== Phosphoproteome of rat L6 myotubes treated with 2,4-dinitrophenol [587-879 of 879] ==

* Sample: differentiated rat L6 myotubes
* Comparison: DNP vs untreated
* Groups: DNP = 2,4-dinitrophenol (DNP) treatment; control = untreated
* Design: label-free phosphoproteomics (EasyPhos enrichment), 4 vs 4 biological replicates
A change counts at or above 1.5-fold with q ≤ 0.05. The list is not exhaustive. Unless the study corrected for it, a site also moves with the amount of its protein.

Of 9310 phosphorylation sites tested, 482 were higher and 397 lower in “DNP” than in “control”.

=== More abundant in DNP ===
* Cdk6 S319 [F1MA87]: 2.5x, 4/4 agree
* Carhsp1 S58 [Q9WU49]: 2.5x, 4/4 agree
* Plec S4392 [P30427]: 2.4x, 4/4 agree
* Slc7a6os S155 [G3V8N8]: 2.4x, 4/4 agree
* Slc7a6os S164 [G3V8N8]: 2.4x, 4/4 agree
* Atg2b S378 and/or S385 [F1MAF8]: 2.4x, 3/3 agree
* Fry S2380 [A0A0G2K749]: 2.4x, 3/3 agree
* Zfp358 S622 [D3ZRG3]: 2.4x, 4/4 agree
* Arhgef6 S680 [Q5XXR3]: 2.4x, 4/4 agree
* Jpt1 S87 [Q6AXU6]: 2.4x, 4/4 agree
* Ulk1 S467 [D3ZMG0]: 2.4x, 4/4 agree
* Cog3 S533 [Q5XHZ8]: 2.4x, 4/4 agree
* Utrn S2285 [G3V7L1]: 2.4x, 4/4 agree
* Rab11fip5 T161 [A0A0G2K1W1]: 2.4x, 4/4 agree
* Otud4 S920 [F1M7Q7]: 2.4x, 4/4 agree
* P33monox S236 [Q5U2R6]: 2.3x, 4/4 agree
* Larp4b S568 [D3ZF45]: 2.3x, 4/4 agree
* Gucy1a1 S108 [P19686]: 2.3x, 4/4 agree
* Myo1c S10 [Q63355]: 2.3x, 4/4 agree
* Mast4 S1089 [M0R3L1]: 2.3x, 4/4 agree
* Synpo2 S546 [D4A702]: 2.3x, 4/4 agree
* Kcnn3 S129 [P70605]: 2.3x, 4/4 agree
* Stard13 S185 [D3ZU63]: 2.3x, 3/3 agree
* Dcaf6 S693 [D4A8L4]: 2.3x, 4/4 agree
* Plec S4389 [P30427]: 2.3x, 4/4 agree
* Sec16a S1375 [D3ZN76]: 2.3x, 3/3 agree
* Tanc1 S1662 [Q6F6B3]: 2.2x, 3/3 agree
* Dennd4a S1152 [D4A518]: 2.2x, 4/4 agree
* Ptpn13 S1018 and/or S1021 [G3V9S3]: 2.2x, 4/4 agree
* Huwe1 S3835 [P51593]: 2.2x, 4/4 agree
* Tmem63b S111 [D4A105]: 2.2x, 4/4 agree
* Snx17 S409 [Q6AYS6]: 2.2x, 4/4 agree
* Lrrc40 S37 [G3V7I7]: 2.2x, 4/4 agree
* Synpo2l S375 [D3ZZ68]: 2.2x, 4/4 agree
* Cmtm7 S5 [D4A768]: 2.2x, 4/4 agree
* Cmtm7 S2 [D4A768]: 2.2x, 4/4 agree
* Synpo2 S549 [D4A702]: 2.2x, 4/4 agree
* Akap6 S1653 [Q9WVC7]: 2.2x, 4/4 agree
* Prpf40a S881 [D3ZJ92]: 2.1x, 4/4 agree
* Plec S4395 [P30427]: 2.1x, 4/4 agree
* Ulk1 S469 [D3ZMG0]: 2.1x, 4/4 agree
* Akap9 S2760 [F1LPB4]: 2.1x, 4/4 agree
* Bin1 S16 [O08839]: 2.1x, 4/4 agree
* Sdc2 S187 [P34900]: 2.1x, 4/4 agree
* Slc4a7/Slc4a10 S238 [Q9R1N3]: 2.1x, 4/4 agree
* Akap9 S1256 [F1LPB4]: 2.1x, 4/4 agree
* Tsc22d4 S165 [Q3B8N7]: 2.1x, 4/4 agree
* Stim1 S521 [P84903]: 2.1x, 4/4 agree
* Slc9a1 S793 [P26431]: 2.1x, 4/4 agree
* Chrnd S385 [P25110]: 2.1x, 4/4 agree
* Sltm S376 [A0A0G2K904]: 2.1x, 4/4 agree
* Ssh1 S576 [F1LWM1]: 2.1x, 4/4 agree
* Ptpn21 S616 [Q62728]: 2.1x, 4/4 agree
* Baiap2l1 S332 [Q3KR97]: 2.1x, 4/4 agree
* Rptor S722 [D3ZDU2]: 2.1x, 4/4 agree
* Huwe1 S3838 [P51593]: 2.1x, 4/4 agree
* Prpf40a S884 [D3ZJ92]: 2.1x, 4/4 agree
* Nav2 S1864 [A0A0G2K833]: 2.1x, 4/4 agree
* Dync1li1 S414 [Q9QXU8]: 2.1x, 4/4 agree
* Srrm2 S960 [A0A0G2K2M9]: 2.1x, 4/4 agree
* Dpf2 S142 [G3V8U3]: 2x, 4/4 agree
* Plekhm1 S488 [Q5PQS0]: 2x, 4/4 agree
* Cavin1 S169 [P85125]: 2x, 4/4 agree
* Pnn S66 [D3ZAY8]: 2x, 4/4 agree
* Pcnx1 S350 [E9PSU6]: 2x, 4/4 agree
* Tdrd3 S535 [Q66HC1]: 2x, 4/4 agree
* Des S60 [P48675]: 2x, 3/3 agree
* Optn S188 [Q8R5M4]: 2x, 4/4 agree
* Tp53bp1 S426 [F1M842]: 2x, 4/4 agree
* Fxr1 S404 [Q5XI81]: 2x, 4/4 agree
* Arhgef11 S51 [Q9ES67]: 2x, 4/4 agree
* Sorbs2 S354 [O35413]: 2x, 3/3 agree
* Rps6kc1 S562 [D3Z991]: 2x, 4/4 agree
* Rps6kc1 S559 [D3Z991]: 2x, 4/4 agree
* Acaca S79 [P11497]: 2x, 4/4 agree
* Nes S784 [P21263]: 2x, 4/4 agree
* Mtss2 T354 [D4A3S6]: 2x, 4/4 agree
* Flnc S2633 [D3ZHA0]: 2x, 4/4 agree
* Svil S851 [F1M155]: 2x, 4/4 agree
* Svil S955 [F1M155]: 1.9x, 4/4 agree
* Ahctf1 S1744 [D3ZZZ0]: 1.9x, 4/4 agree
* Tbc1d5 S582 [A0A0G2K712]: 1.9x, 4/4 agree
* Ulk1 S718 [D3ZMG0]: 1.9x, 3/3 agree
* Pcm1 S93 [A0A0G2K0X1]: 1.9x, 4/4 agree
* Sh3pxd2a S942 [D3ZMW5]: 1.9x, 4/4 agree
* Fbxl13 S489 [D3ZPG6]: 1.9x, 3/3 agree
* Tns1 S638 [F1LN42]: 1.9x, 4/4 agree
* Mef2a T108 [Q2MJT0]: 1.9x, 4/4 agree
* Chrnd S379 and/or S380 [P25110]: 1.9x, 3/3 agree
* Prag1 S730 [D3ZMK9]: 1.9x, 4/4 agree
* Amotl2 S753 and/or S756 [G3V735]: 1.9x, 4/4 agree
* Nes S927 [P21263]: 1.9x, 4/4 agree
* Dennd4a S1411 [D4A518]: 1.9x, 4/4 agree
* Dennd4a S1408 [D4A518]: 1.9x, 4/4 agree
* Ptpn21 S374 [Q62728]: 1.9x, 3/3 agree
* Atf2 T51 [Q00969]: 1.9x, 4/4 agree
* Dennd2b S485 [D4A9H6]: 1.9x, 4/4 agree
* Dennd2b S488 [D4A9H6]: 1.9x, 4/4 agree
* Klc2 S615 [B2GV74]: 1.9x, 4/4 agree
* Prag1 S733 [D3ZMK9]: 1.9x, 4/4 agree
* Akap13 S1628 [F1M3G7]: 1.9x, 4/4 agree
* Srsf6 S310 [G3V6S8]: 1.9x, 4/4 agree
* Wdfy3 S1940 [A0A0G2K9M4]: 1.9x, 3/3 agree
* Atf2 T53 [Q00969]: 1.9x, 4/4 agree
* Ndrg2 S332 [Q8VBU2]: 1.9x, 4/4 agree
* Sipa1l1 S1408 and/or S1411 [O35412]: 1.9x, 4/4 agree
* Traf7 S60 [B1WBW7]: 1.9x, 4/4 agree
* Clta S105 [P08081]: 1.8x, 4/4 agree
* Efs S298 [B1WBZ1]: 1.8x, 3/3 agree
* Efs S301 [B1WBZ1]: 1.8x, 3/3 agree
* Smg9 S2 [Q5PQS6]: 1.8x, 4/4 agree
* Baiap2l1 S423 [Q3KR97]: 1.8x, 4/4 agree
* Nherf1 S291 [Q9JJ19]: 1.8x, 4/4 agree
* Tns1 S792 [F1LN42]: 1.8x, 4/4 agree
* Rgs3 S716 [P49797]: 1.8x, 3/3 agree
* Dcaf10 S353 [D4A8G6]: 1.8x, 4/4 agree
* Ndrg2 S338 [Q8VBU2]: 1.8x, 4/4 agree
* Plcb3 S1105 [Q99JE6]: 1.8x, 4/4 agree
* Pdlim4 S124 [P36202]: 1.8x, 4/4 agree
* Srgap1 S940 [F1M287]: 1.8x, 4/4 agree
* Ablim1 S326 [A0A0G2JW01]: 1.8x, 4/4 agree
* Mark3 S383 [Q8VHF0]: 1.8x, 4/4 agree
* Mark3 S380 [Q8VHF0]: 1.8x, 4/4 agree
* Dclk1 S51 [O08875]: 1.8x, 4/4 agree
* Dclk1 S48 [O08875]: 1.8x, 4/4 agree
* Nf1 S2481 [P97526]: 1.8x, 4/4 agree
* Srgap1 S816 [F1M287]: 1.8x, 4/4 agree
* Nfatc4 S213 [D3Z9H7]: 1.8x, 4/4 agree
* Nfatc4 S217 [D3Z9H7]: 1.8x, 4/4 agree
* Amotl1 S804 [F1LZQ6]: 1.8x, 4/4 agree
* A0A0G2K7S2 S800: 1.7x, 4/4 agree
* Cep131 T50 [D4AEL8]: 1.7x, 3/3 agree
* Tns1 S794 [F1LN42]: 1.7x, 4/4 agree
* Cdk16 S110 [Q63686]: 1.7x, 4/4 agree
* Synpo2l S372 [D3ZZ68]: 1.7x, 4/4 agree
* Nrde2 S66 and/or S69 [D3ZDR9]: 1.7x, 4/4 agree
* Ablim1 S139 [A0A0G2JW01]: 1.7x, 4/4 agree
* Nek9 S740 [A0A0G2K8N9]: 1.7x, 4/4 agree
* Ttbk2 S750 and/or S755 [D3ZN60]: 1.7x, 4/4 agree
* Tjp1 S297 [A0A0G2K2P5]: 1.7x, 4/4 agree
* Ahctf1 S1862 [D3ZZZ0]: 1.7x, 4/4 agree
* Myo18a T79 [D3ZFD0]: 1.7x, 4/4 agree
* Phldb1 S58 [Q63312]: 1.7x, 4/4 agree
* Wrnip1 S78 [Q8CG07]: 1.7x, 4/4 agree
* Stim1 S519 [P84903]: 1.7x, 4/4 agree
* Map4k5 S335 [D3ZHL6]: 1.7x, 4/4 agree
* Adnp S971 [Q9JKL8]: 1.6x, 4/4 agree
* Borcs6 S173 [Q66H43]: 1.6x, 4/4 agree
* Pdlim4 S119 [P36202]: 1.6x, 4/4 agree
* Kidins220 T1676 [Q9EQG6]: 1.6x, 4/4 agree
* Ctnnd1 S346 [D3ZZZ9]: 1.6x, 4/4 agree
* Adrm1 S211 [Q9JMB5]: 1.6x, 4/4 agree
* Caskin2 S699 [D4A9T0]: 1.6x, 3/3 agree
* Ctnnd1 S855 [D3ZZZ9]: 1.6x, 4/4 agree
* Smg9 S4 [Q5PQS6]: 1.6x, 4/4 agree
* Acin1 S385 [E9PST5]: 1.6x, 4/4 agree
* Nipbl S284 [A0A0G2K0J4]: 1.6x, 4/4 agree
* Acly S454 [P16638]: 1.5x, 4/4 agree
* Smg9 S7 [Q5PQS6]: 1.5x, 4/4 agree
* Ccnl1 S356 [Q9R1Q2]: 1.5x, 4/4 agree

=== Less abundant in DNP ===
* R3hdm1 S340 [F1LNT3]: 2.2x, 3/3 agree
* Dact3 S165 [M0R4J7]: 2.2x, 4/4 agree
* Svil S1176 [F1M155]: 2.2x, 4/4 agree
* Psd3 S481 and/or S490 [D4A404]: 2.2x, 4/4 agree
* Osbpl6 S44 [D4A0F3]: 2.2x, 4/4 agree
* Foxk1 S126 [D3ZU55]: 2.2x, 4/4 agree
* Tbc1d10b T135 [D3ZSY8]: 2.2x, 4/4 agree
* Cdc42ep1 S298 [A1A5P0]: 2.2x, 2/2 agree
* Mki67 S498 [D4A0Y6]: 2.2x, 4/4 agree
* Plekho2 T295 [D3Z9K4]: 2.2x, 3/3 agree
* Cep170 S882 [D3ZET9]: 2.2x, 4/4 agree
* Cep170 S885 [D3ZET9]: 2.2x, 4/4 agree
* Ppfibp1 S445 [A0A0G2K781]: 2.2x, 4/4 agree
* Camk2a/Camk2d T286 [P11275]: 2.2x, 4/4 agree
* Sltm S1020 [A0A0G2K904]: 2.2x, 4/4 agree
* Arhgef12 S41 [D3ZYR0]: 2.2x, 4/4 agree
* Nav1 S576 [D4A5I4]: 2.2x, 4/4 agree
* Stim1 S660 [P84903]: 2.1x, 4/4 agree
* Agfg1 T177 [Q4KLH5]: 2.1x, 4/4 agree
* Tpcn1 T806 [Q9WTN5]: 2.1x, 4/4 agree
* Dnmbp S595 [M0R4F8]: 2.1x, 4/4 agree
* Gbf1 S1291 [A0A0G2K3N1]: 2.1x, 4/4 agree
* Map4k4 S606 [A0A0G2K7W4]: 2.1x, 4/4 agree
* Etl4 S377 [M0R5H1]: 2.1x, 3/3 agree
* Lmo7 S657 [A0A0G2K8R3]: 2.1x, 4/4 agree
* Mypn S619 [D4A7X7]: 2.1x, 4/4 agree
* Nipbl S1036 [A0A0G2K0J4]: 2.1x, 4/4 agree
* Tbc1d10b S128 [D3ZSY8]: 2.1x, 4/4 agree
* Arhgap23 S403 [F1M2D4]: 2.1x, 4/4 agree
* Larp1 S610 [F1M062]: 2.1x, 4/4 agree
* Akap13 S1857 [F1M3G7]: 2.1x, 4/4 agree
* Mki67 S503 [D4A0Y6]: 2.1x, 4/4 agree
* Cdc42ep2 S137 and/or S141 [Q5PQP4]: 2.1x, 4/4 agree
* Foxk1 S311 [D3ZU55]: 2.1x, 4/4 agree
* Sntb1 S88 [D3ZWC6]: 2.1x, 4/4 agree
* R3hdm2 S363 [G3V9G7]: 2x, 3/3 agree
* Ubr4 T2715 [Q2TL32]: 2x, 4/4 agree
* Ahnak S889 [A0A0G2JUA5]: 2x, 4/4 agree
* Cobl T274 [D3ZUI5]: 2x, 3/3 agree
* Scarf2 S488 [D3ZBQ5]: 2x, 4/4 agree
* Eif4ebp1 S64 [Q62622]: 2x, 4/4 agree
* Tbc1d4 S606 and/or S609 [D3ZGN0]: 2x, 3/3 agree
* Ncoa7 S209 [F1LWN1]: 2x, 4/4 agree
* Xpo4 S518 [D3ZQI6]: 2x, 4/4 agree
* Luzp1 S612 [Q9ESV1]: 2x, 4/4 agree
* Ppp1r9b S100 [O35274]: 2x, 4/4 agree
* Ppp2r5a S41 [D3ZDI7]: 2x, 4/4 agree
* Cep131 S144 [D4AEL8]: 2x, 4/4 agree
* Irs1 T441 and/or T448 [P35570]: 2x, 4/4 agree
* Tmem38b S253 [Q68FV1]: 2x, 4/4 agree
* Mapk1 Y185 [P63086]: 2x, 4/4 agree
* Eif4g1 T1218 [D4AD15]: 2x, 3/3 agree
* Mki67 T1366 [D4A0Y6]: 2x, 4/4 agree
* Kif4a S802 [E9PSJ3]: 2x, 4/4 agree
* Fhip1b S524 [Q66H54]: 2x, 4/4 agree
* Mapk1 T183 [P63086]: 2x, 4/4 agree
* Palm T141 [Q920Q0]: 2x, 4/4 agree
* Agfg1 S181 [Q4KLH5]: 2x, 4/4 agree
* Hdac4 S466 [Q99P99]: 1.9x, 4/4 agree
* Atat1 S276 [Q6MG11]: 1.9x, 3/3 agree
* Mki67 S1188 [D4A0Y6]: 1.9x, 4/4 agree
* CEFIP S1214 [M0RD54]: 1.9x, 4/4 agree
* Map4 S978 [Q5M7W5]: 1.9x, 4/4 agree
* Ptpn14 T579 [A0A0G2K2N0]: 1.9x, 4/4 agree
* Hist1h3e S29 [M0RBX6]: 1.9x, 4/4 agree
* Trafd1 S450 [Q99MM4]: 1.9x, 4/4 agree
* Appl1 S365 [D3ZWA8]: 1.9x, 4/4 agree
* Fus S229 [D3ZSS1]: 1.9x, 3/3 agree
* Ddx3x S606 [A0A0G2K719]: 1.9x, 4/4 agree
* Dlg5 S1148 [D4A3K3]: 1.9x, 4/4 agree
* Tmpo T207 [Q62733]: 1.9x, 4/4 agree
* Stard13 S334 [D3ZU63]: 1.9x, 4/4 agree
* Irs1 S3 [P35570]: 1.9x, 4/4 agree
* Septin9 T125 [Q9QZR6]: 1.9x, 4/4 agree
* Pea15 S116 [Q5U318]: 1.9x, 4/4 agree
* Palm T145 [Q920Q0]: 1.9x, 4/4 agree
* Wiz S323 [D3ZQQ2]: 1.8x, 4/4 agree
* Tns1 S648 [F1LN42]: 1.8x, 3/3 agree
* Deptor S244 [F1M8Y4]: 1.8x, 4/4 agree
* Dock7 S452 [A0A0G2K3H2]: 1.8x, 4/4 agree
* Mycbp2 S2669 and/or S2674 [D4A2D3]: 1.8x, 3/3 agree
* Styxl2 S1074 [D3ZRM0]: 1.8x, 4/4 agree
* Styxl2 S1070 [D3ZRM0]: 1.8x, 4/4 agree
* Lima1 S59 [F1LR10]: 1.8x, 4/4 agree
* Ctdp1 S532 [A0A0G2K0J7]: 1.8x, 4/4 agree
* Mki67 T2331 [D4A0Y6]: 1.8x, 3/3 agree
* Peak1 S281 [D4A563]: 1.8x, 4/4 agree
* Appl1 T363 [D3ZWA8]: 1.8x, 4/4 agree
* Arhgef6/Arhgef7 S649 [Q5XXR3]: 1.8x, 4/4 agree
* Ahnak S116 [A0A0G2JUA5]: 1.8x, 4/4 agree
* C9h6orf132 S984 [D3ZVE5]: 1.8x, 4/4 agree
* Ccdc8 S226 [P62521]: 1.8x, 4/4 agree
* Map4 T659 [Q5M7W5]: 1.8x, 3/3 agree
* Arhgef17 S907 [A0A0G2JXT9]: 1.8x, 4/4 agree
* Gab2 S142 [Q9EQH1]: 1.7x, 3/3 agree
* Ulk1 S450 [D3ZMG0]: 1.7x, 4/4 agree
* Ubr3 S1052 [D4A7F0]: 1.7x, 4/4 agree
* Ppp2r5a S42 [D3ZDI7]: 1.7x, 4/4 agree
* Atg2b S1479 [F1MAF8]: 1.7x, 3/3 agree
* Bcl11b S423 and/or S424 [H9N1L3]: 1.7x, 4/4 agree
* CEFIP S115 [M0RD54]: 1.7x, 4/4 agree
* Arhgef18 S738 [F1LT94]: 1.7x, 4/4 agree
* Tns1 S1482 [F1LN42]: 1.7x, 4/4 agree
* Homer3 S158 [Q9Z2X5]: 1.7x, 4/4 agree
* Plekho2 S402 [D3Z9K4]: 1.7x, 4/4 agree
* Cald1 S249 [Q62736]: 1.7x, 4/4 agree
* Baiap2l1 T276 [Q3KR97]: 1.7x, 4/4 agree
* Myh10 S1952 [Q9JLT0]: 1.7x, 4/4 agree
* Ccdc86 S81 [Q5XIB5]: 1.7x, 4/4 agree
* Sos1 S1078 [D4A3T0]: 1.7x, 4/4 agree
* Abcf1 S105 [Q6MG08]: 1.7x, 4/4 agree
* Nexn S330 [Q9Z2J4]: 1.7x, 4/4 agree
* Lima1 S608 [F1LR10]: 1.7x, 4/4 agree
* Vcpip1 S756 [Q8CF97]: 1.7x, 4/4 agree
* Akap13 S1860 [F1M3G7]: 1.6x, 4/4 agree
* Cfl1 S3 [P45592]: 1.6x, 4/4 agree
* Dgkq S22 and/or S26 [D3ZEY4]: 1.6x, 4/4 agree
* Nckap5l S491 [D3Z9A7]: 1.6x, 4/4 agree
* Tns1 S1487 [F1LN42]: 1.6x, 4/4 agree
* Cdc42ep4 S136 [B1WC33]: 1.6x, 4/4 agree
* Sos1 S1082 [D4A3T0]: 1.6x, 4/4 agree
* Tns1 S1480 [F1LN42]: 1.6x, 4/4 agree
* Lmna S18 [P48679]: 1.6x, 4/4 agree
* Baiap2l1 T257 [Q3KR97]: 1.6x, 4/4 agree
* Rnmt S94 [Q5U2U7]: 1.5x, 4/4 agree
* Irs1 S522 and/or T525 [P35570]: 1.5x, 4/4 agree
* Ndrg1 S336 [Q6JE36]: 1.5x, 4/4 agree
* Cobl S278 [D3ZUI5]: 1.5x, 4/4 agree
* Rgs12 S671 [O08774]: 1.5x, 4/4 agree
* Cdc42ep4 S140 [B1WC33]: 1.5x, 4/4 agree
* Git2 S510 [Q66H91]: 1.5x, 4/4 agree
* Ahnak S5306 [A0A0G2JUA5]: 1.5x, 4/4 agree
* Rnf113a1 S6 [Q5PPN1]: 1.5x, 4/4 agree